**UCK1 (Uridine-cytidine kinase) in Gallus gallus [F1NMM9]**

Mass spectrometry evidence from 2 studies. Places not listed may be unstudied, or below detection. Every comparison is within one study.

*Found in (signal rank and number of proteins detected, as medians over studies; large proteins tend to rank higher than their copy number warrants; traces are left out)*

- liver | no. 3000 of 5300 (1 study)
- chondrogenic micromass culture | no. 3500 of 5900 (1 study)

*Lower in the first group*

- chondrogenic micromass cultures from chicken embryonic limb bud chondroprogenitor cells; day 6 vs day 1 of chondrogenic culture: 2.2× (n=3)